XP_017292292.1 (proteasome subunit alpha type-1) in Kryptolebias marmoratus

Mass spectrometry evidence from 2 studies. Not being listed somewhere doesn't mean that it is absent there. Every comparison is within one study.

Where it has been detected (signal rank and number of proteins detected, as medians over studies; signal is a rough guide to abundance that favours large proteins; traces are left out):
- liver | #290 of 800 (1 study)
- gonad | #220 of 370 (1 study)
- brain | #360 of 810 (1 study)
- forebrain | #640 of 1200 (1 study)